**Gallus gallus INTS4 (Uncharacterized protein)**

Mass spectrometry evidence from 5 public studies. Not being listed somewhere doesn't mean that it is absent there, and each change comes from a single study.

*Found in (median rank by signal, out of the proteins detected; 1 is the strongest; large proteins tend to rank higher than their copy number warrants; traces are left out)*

• chondrogenic micromass culture	no. 1900 of 5900 (1 study)
• DT40 cells	no. 2400 of 5100 (2 studies, 2300 to 2500)
• bursa of Fabricius (Gallus gallus with Reticuloendotheliosis virus)	no. 2900 of 5600 (1 study)
• midbrain	no. 3200 of 5800 (1 study)

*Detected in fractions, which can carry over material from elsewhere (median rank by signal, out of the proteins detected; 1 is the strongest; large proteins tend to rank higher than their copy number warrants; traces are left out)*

• DT40 cells, chromatin	no. 1500 of 5700 (1 study)

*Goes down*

• chondrogenic micromass cultures from chicken embryonic limb bud chondroprogenitor cells | day 6 vs day 1 of chondrogenic culture | 1.6-fold (n=3)